Caenorhabditis elegans tald-1, Transaldolase

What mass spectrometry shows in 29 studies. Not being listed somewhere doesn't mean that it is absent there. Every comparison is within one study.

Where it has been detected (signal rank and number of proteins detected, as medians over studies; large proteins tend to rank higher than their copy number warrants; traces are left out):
- dauer larva [no. 170 of 3100 (1 study)]
- larva [no. 190 of 3300 (1 study)]
- whole animal [no. 240 of 4700 (4 studies, 190 to 360)]
- whole organism [no. 270 of 4500 (5 studies, 190 to 450)]
- gonad [no. 210 of 2500 (1 study)]
- whole body [no. 260 of 3000 (6 studies, 81 to 340)]
- young adult [no. 330 of 3000 (4 studies, 290 to 390)]
- L4 larva [no. 250 of 1700 (1 study)]
- adult worm [no. 290 of 2100 (1 study)]
- intestine [no. 290 of 2100 (1 study)]
- whole worm [no. 260 of 1400 (1 study)]
- embryo [no. 310 of 1900 (1 study)]
- germline [no. 370 of 720 (1 study)]

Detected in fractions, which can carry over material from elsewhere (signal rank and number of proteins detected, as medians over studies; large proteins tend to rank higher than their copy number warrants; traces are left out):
- whole-animal lysate, soluble fraction [no. 220 of 4000 (1 study)]
- whole animal, insoluble fraction [no. 350 of 3900 (1 study)]
- larva, soluble fraction [no. 230 of 790 (1 study)]
- whole-animal lysate, insoluble fraction [no. 580 of 2700 (1 study)]
- whole animal, polysomes [no. 710 of 2900 (1 study)]

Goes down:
- single whole adult Caenorhabditis elegans worms | adult day 10 vs adult day 1 | 1.7-fold (n=10)
- insoluble protein aggregates from Caenorhabditis elegans | day 6 vs day 0, wild type | 3.2-fold (n=3)
- whole adult C. elegans worms | day 15 vs day 1 of adulthood, wild type | 1.8-fold (n=4)
- whole adult Caenorhabditis elegans worms fed E. coli HT115 | adult day 12 vs adult day 2, both control RNAi | 2-fold (n=5)